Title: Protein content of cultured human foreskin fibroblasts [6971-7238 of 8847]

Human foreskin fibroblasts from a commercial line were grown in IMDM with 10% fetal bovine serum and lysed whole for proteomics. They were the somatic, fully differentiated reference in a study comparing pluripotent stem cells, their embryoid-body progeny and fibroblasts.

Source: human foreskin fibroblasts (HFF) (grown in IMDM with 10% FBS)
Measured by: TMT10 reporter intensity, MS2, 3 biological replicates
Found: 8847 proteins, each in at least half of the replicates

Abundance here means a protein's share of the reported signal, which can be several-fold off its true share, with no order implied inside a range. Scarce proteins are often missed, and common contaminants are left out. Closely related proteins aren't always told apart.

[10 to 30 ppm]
ABITRAM (Protein Abitram)
AKTIP (AKT-interacting protein)
ALKBH1 (Nucleic acid dioxygenase ALKBH1)
ALKBH3 (Alpha-ketoglutarate-dependent dioxygenase alkB homolog 3)
ALKBH8 (tRNA (carboxymethyluridine(34)-5-O)-methyltransferase ALKBH8)
AMD1 (S-adenosylmethionine decarboxylase proenzyme)
BCLAF3 (BCLAF1 and THRAP3 family member 3)
C2CD3 (C2 domain-containing protein 3)
CADM1 (Cell adhesion molecule 1)
CD274 (Programmed cell death 1 ligand 1)
CDH5 (Cadherin-5)
CEP120 (Centrosomal protein of 120 kDa)
CHKB (Choline/ethanolamine kinase)
CHSY1 (Chondroitin sulfate synthase 1)
CMC2 (COX assembly mitochondrial protein 2 homolog)
CPXM1 (Probable carboxypeptidase X1)
CTDSPL (CTD small phosphatase-like protein)
DBNDD1 (Dysbindin domain-containing protein 1)
DNM1 (Dynamin-1)
DSTYK (Dual serine/threonine and tyrosine protein kinase)
EFCAB14 (EF-hand calcium-binding domain-containing protein 14)
EPHB6 (Ephrin type-B receptor 6)
FAM168A (Protein FAM168A)
FBXL6 (F-box/LRR-repeat protein 6)
FBXO11 (F-box only protein 11)
FZD6 (Frizzled-6)
GATA2 (Endothelial transcription factor GATA-2)
GATM (Glycine amidinotransferase, mitochondrial)
HCFC2 (Host cell factor 2)
HDDC3 (Guanosine-3',5'-bis(diphosphate) 3'-pyrophosphohydrolase MESH1)
IFI30 (Gamma-interferon-inducible lysosomal thiol reductase)
ITM2B (Integral membrane protein 2B)
KIAA1191 (Putative monooxygenase p33MONOX)
KIF3C (Kinesin-like protein KIF3C)
KLHL4 (Kelch-like protein 4)
LIAS (Lipoyl synthase, mitochondrial)
MAPK13 (Mitogen-activated protein kinase 13)
MBD1 (Methyl-CpG-binding domain protein 1)
MEIS1 (Homeobox protein Meis1)
MERTK (Tyrosine-protein kinase Mer)
MFSD11 (UNC93-like protein MFSD11)
MLF2 (Myeloid leukemia factor 2)
MTUS1 (Microtubule-associated tumor suppressor 1)
MUTYH (Adenine DNA glycosylase)
NAB1 (NGFI-A-binding protein 1)
NDOR1 (NADPH-dependent diflavin oxidoreductase 1)
NDRG4 (Protein NDRG4)
NPAT (Protein NPAT)
PACS2 (Phosphofurin acidic cluster sorting protein 2)
PCSK5 (Proprotein convertase subtilisin/kexin type 5)
PDE6D (Retinal rod rhodopsin-sensitive cGMP 3',5'-cyclic phosphodiesterase subunit delta)
PET100 (Protein PET100 homolog, mitochondrial)
PGLYRP2 (N-acetylmuramoyl-L-alanine amidase)
PIGO (GPI ethanolamine phosphate transferase 3, catalytic subunit)
PLEKHO1 (Pleckstrin homology domain-containing family O member 1)
PLPP1 (Phospholipid phosphatase 1)
POLR3H (DNA-directed RNA polymerase III subunit RPC8)
PWWP3A (PWWP domain-containing DNA repair factor 3A)
RAB30 (Ras-related protein Rab-30)
RNF10 (E3 ubiquitin-protein ligase RNF10)
RNF11 (RING finger protein 11)
RNPC3 (RNA-binding region-containing protein 3)
RTN2 (Reticulon-2)
RWDD3 (RWD domain-containing protein 3)
SAC3D1 (SAC3 domain-containing protein 1)
SAMD11 (Sterile alpha motif domain-containing protein 11)
SAMD9 (Sterile alpha motif domain-containing protein 9)
SAMD9L (Sterile alpha motif domain-containing protein 9-like)
SASS6 (Spindle assembly abnormal protein 6 homolog)
SCD5 (Stearoyl-CoA desaturase 5)
SECISBP2L (Selenocysteine insertion sequence-binding protein 2-like)
SIVA1 (Apoptosis regulatory protein Siva)
SLC25A33 (Solute carrier family 25 member 33)
SLC26A6 (Solute carrier family 26 member 6)
SLC27A6 (Long-chain fatty acid transport protein 6)
SLC35A2 (UDP-galactose translocator)
SLC5A6 (Sodium-dependent multivitamin transporter)
SPATA2L (Spermatogenesis-associated protein 2-like protein)
SPHK2 (sphingosine kinase)
SPINDOC (Spindlin interactor and repressor of chromatin-binding protein)
SRF (Serum response factor)
SYT11 (Synaptotagmin-11)
TMEM102 (Transmembrane protein 102)
TNRC6C (Trinucleotide repeat-containing gene 6C protein)
TOP1MT (DNA topoisomerase I, mitochondrial)
TPD52 (Tumor protein D52)
TPPP3 (Tubulin polymerization-promoting protein family member 3)
TRUB2 (Pseudouridylate synthase TRUB2, mitochondrial)
TSPYL4 (Testis-specific Y-encoded-like protein 4)
TTC9C (Tetratricopeptide repeat protein 9C)
WFDC2 (WAP four-disulfide core domain protein 2)
YIPF5 (Protein YIPF5)
ZBED5 (Zinc finger BED domain-containing protein 5)
ZBTB11 (Zinc finger and BTB domain-containing protein 11)
ZBTB2 (Zinc finger and BTB domain-containing protein 2)
ZER1 (Protein zer-1 homolog)
ZNF706 (Zinc finger protein 706)

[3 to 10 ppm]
ABHD4 ((Lyso)-N-acylphosphatidylethanolamine lipase)
ABHD5 (1-acylglycerol-3-phosphate O-acyltransferase ABHD5)
ACD (Adrenocortical dysplasia protein homolog)
ACVR2B (Activin receptor type-2B)
ADAMTSL4 (ADAMTS-like protein 4)
AGO3 (Protein argonaute-3)
AMOTL1 (Angiomotin-like protein 1)
ANKHD1-EIF4EBP3 (ANKHD1-EIF4EBP3 readthrough)
ANKRD18A/ANKRD18B (Ankyrin repeat domain-containing protein 18A)
APBB1 (Amyloid beta precursor protein binding family B member 1)
ARHGAP11A (Rho GTPase-activating protein 11A)
ARHGAP4 (Rho GTPase-activating protein 4)
ARHGEF10L (Rho guanine nucleotide exchange factor 10-like protein)
ARL6 (ADP-ribosylation factor-like protein 6)
ARV1 (Protein ARV1)
ATAT1 (Alpha-tubulin N-acetyltransferase 1)
ATP2A3 (Sarcoplasmic/endoplasmic reticulum calcium ATPase 3)
ATP2B3 (Plasma membrane calcium-transporting ATPase 3)
ATP6V1C2 (V-type proton ATPase subunit C 2)
BARD1 (BRCA1-associated RING domain protein 1)
BCL11A (BCL11 transcription factor A)
BRAF (Serine/threonine-protein kinase B-raf)
BSCL2 (Seipin)
CA8 (Carbonic anhydrase-related protein)
CADM4 (Cell adhesion molecule 4)
CAMKK1 (Calcium/calmodulin-dependent protein kinase kinase 1)
CCDC174 (Coiled-coil domain-containing protein 174)
CCM2 (Cerebral cavernous malformations 2 protein)
CDC45 (Cell division control protein 45 homolog)
CDT1 (DNA replication factor Cdt1)
CEBPA (CCAAT/enhancer-binding protein alpha)
CEBPG (CCAAT/enhancer-binding protein gamma)
CENPI (Centromere protein I)
CENPS (Centromere protein S)
CEP76 (Centrosomal protein of 76 kDa)
CEP89 (Centrosomal protein of 89 kDa)
CHCHD2/CHCHD2P9 (Coiled-coil-helix-coiled-coil-helix domain-containing protein 2)
CHFR (E3 ubiquitin-protein ligase CHFR)
CILP (Cartilage intermediate layer protein 1)
CKAP2L (Cytoskeleton-associated protein 2-like)
CNKSR1 (Connector enhancer of kinase suppressor of ras 1)
CNRIP1 (CB1 cannabinoid receptor-interacting protein 1)
COX17 (Cytochrome c oxidase copper chaperone)
CPEB4 (Cytoplasmic polyadenylation element-binding protein 4)
CTTNBP2 (Cortactin-binding protein 2)
DCAF10 (DDB1- and CUL4-associated factor 10)
DCAF4 (DDB1- and CUL4-associated factor 4)
DCBLD1 (Discoidin, CUB and LCCL domain-containing protein 1)
DDA1 (DET1- and DDB1-associated protein 1)
DIPK1A (Divergent protein kinase domain 1A)
ECHDC3 (Enoyl-CoA hydratase domain-containing protein 3, mitochondrial)
EIF4EBP1 (Eukaryotic translation initiation factor 4E-binding protein 1)
EOLA2/EOLA1 (Protein EOLA2)
EPHX2 (Bifunctional epoxide hydrolase 2)
EPSTI1 (Epithelial-stromal interaction protein 1)
ERBB3 (Receptor tyrosine-protein kinase erbB-3)
F10 (Coagulation factor X)
FAM110A (Protein FAM110A)
FAM124A (Protein FAM124A)
FAM184B (Protein FAM184B)
FAM76A (Protein FAM76A)
FCHSD2 (F-BAR and double SH3 domains protein 2)
FERMT3 (Fermitin family homolog 3)
FGFR1OP2 (FGFR1 oncogene partner 2)
FGGY (FGGY carbohydrate kinase domain-containing protein)
FHIP1A (FHF complex subunit HOOK-interacting protein 1A)
FRMD4A (FERM domain-containing protein 4A)
FURIN (Furin)
FXYD7 (FXYD domain-containing ion transport regulator 7)
GATA3 (Trans-acting T-cell-specific transcription factor GATA-3)
GGACT (Gamma-glutamylaminecyclotransferase)
GPRASP3 (G protein-coupled receptor associated sorting protein 3)
GPRC5B (G-protein coupled receptor family C group 5 member B)
GPRC5C (G-protein coupled receptor family C group 5 member C)
H7C0C1 (ATP synthase peripheral stalk subunit OSCP, mitochondrial)
HCLS1 (Hematopoietic lineage cell-specific protein)
HYI (Putative hydroxypyruvate isomerase)
ICMT (Protein-S-isoprenylcysteine O-methyltransferase)
IGSF1 (Immunoglobulin superfamily member 1)
IRAK1 (Interleukin-1 receptor-associated kinase 1)
JAG1 (Protein jagged-1)
KCNAB2 (Voltage-gated potassium channel subunit beta-2)
KDM1B (Lysine-specific histone demethylase 2)
KDM4A (Lysine-specific demethylase 4A)
KLHDC7A (Kelch domain-containing protein 7A)
KLHL15 (Kelch-like protein 15)
KLHL36 (Kelch-like protein 36)
KLKB1 (Plasma kallikrein)
LAGE3 (EKC/KEOPS complex subunit LAGE3)
LIMS2 (LIM and senescent cell antigen-like-containing domain protein 2)
LMO4 (LIM domain transcription factor LMO4)
LOXL3 (Lysyl oxidase homolog 3)
LPGAT1 (Acyl-CoA:lysophosphatidylglycerol acyltransferase 1)
LRRC14 (Leucine-rich repeat-containing protein 14)
MAPKBP1 (Mitogen-activated protein kinase-binding protein 1)
MED30 (Mediator of RNA polymerase II transcription subunit 30)
MITD1 (MIT domain-containing protein 1)
MLLT10 (Protein AF-10)
MSL1 (Male-specific lethal 1 homolog)
MSX2 (Homeobox protein MSX-2)
MYO19 (Unconventional myosin-XIX)
MYSM1 (Deubiquitinase MYSM1)
NEBL (Nebulette)
NELL2 (Protein kinase C-binding protein NELL2)
NFIL3 (Nuclear factor interleukin-3-regulated protein)
NRCAM (Neuronal cell adhesion molecule)
NUFIP1 (FMR1-interacting protein NUFIP1)
OTULINL (Inactive ubiquitin thioesterase OTULINL)
PABIR2 (PABIR family member 2)
PAPPA (Pappalysin-1)
PAXIP1 (PAX-interacting protein 1)
PIGW (Glucosaminyl-phosphatidylinositol-acyltransferase PIGW)
PIP4P1 (Type 1 phosphatidylinositol 4,5-bisphosphate 4-phosphatase)
PLA2G2A (Phospholipase A2, membrane associated)
PLXDC2 (Plexin domain-containing protein 2)
PNMA8A (Paraneoplastic antigen-like protein 8A)
POC1A (POC1 centriolar protein homolog A)
POGK (Pogo transposable element with KRAB domain)
POLR3K (DNA-directed RNA polymerase III subunit RPC10)
PPP1CC (Serine/threonine-protein phosphatase PP1-gamma catalytic subunit)
PPP2R3C (Serine/threonine-protein phosphatase 2A regulatory subunit B'' subunit gamma)
PRR36 (Proline-rich protein 36)
PSRC1 (Proline/serine-rich coiled-coil protein 1)
PYGO2 (Pygopus homolog 2)
RABIF (Guanine nucleotide exchange factor MSS4)
RAVER2 (Ribonucleoprotein PTB-binding 2)
RBM18 (Probable RNA-binding protein 18)
RFXANK (DNA-binding protein RFXANK)
RGP1 (RAB6A-GEF complex partner protein 2)
RMI1 (RecQ-mediated genome instability protein 1)
RNF141 (RING finger protein 141)
RNF216 (E3 ubiquitin-protein ligase RNF216)
ROGDI (Protein rogdi homolog)
RPS6KA6 (Ribosomal protein S6 kinase alpha-6)
RSPRY1 (RING finger and SPRY domain-containing protein 1)
RTKN2 (Rhotekin-2)
SFT2D3 (Vesicle transport protein SFT2C)
SH3BGRL2 (SH3 domain-binding glutamic acid-rich-like protein 2)
SH3GL3 (Endophilin-A3)
SHPRH (E3 ubiquitin-protein ligase SHPRH)
SLC17A5 (Sialin)
SLC25A10 (Mitochondrial dicarboxylate carrier)
SLC25A16 (Solute carrier family 25 member 16)
SLC6A8 (Sodium- and chloride-dependent creatine transporter 1)
SLC7A6 (Y+L amino acid transporter 2)
SMIM7 (Small integral membrane protein 7)
SNAPC3 (snRNA-activating protein complex subunit 3)
SOCS6 (Suppressor of cytokine signaling 6)
SUPT7L (STAGA complex 65 subunit gamma)
SUV39H1 (Histone-lysine N-methyltransferase SUV39H1)
TAF9 (Transcription initiation factor TFIID subunit 9)
TAGLN3 (Transgelin-3)
TBC1D25 (TBC1 domain family member 25)
TESC (Calcineurin B homologous protein 3)
TGS1 (Trimethylguanosine synthase)
TM7SF2 (Delta(14)-sterol reductase TM7SF2)
TMEM38B (Trimeric intracellular cation channel type B)
TNFRSF10D (Tumor necrosis factor receptor superfamily member 10D)
TRO (Trophinin)
UBTD2 (Ubiquitin domain-containing protein 2)
WNK4 (Serine/threonine-protein kinase WNK4)
WRAP53 (Telomerase Cajal body protein 1)
YIPF1 (Protein YIPF1)
ZBTB14 (Zinc finger and BTB domain-containing protein 14)
ZKSCAN1 (Zinc finger protein with KRAB and SCAN domains 1)
ZNF208 (Zinc finger protein 208)
ZNF277 (Zinc finger protein 277)
ZNF507 (Zinc finger protein 507)
ZNF518A (Zinc finger protein 518A)
ZNF703 (Zinc finger protein 703)
ZNF90 (Zinc finger protein 90)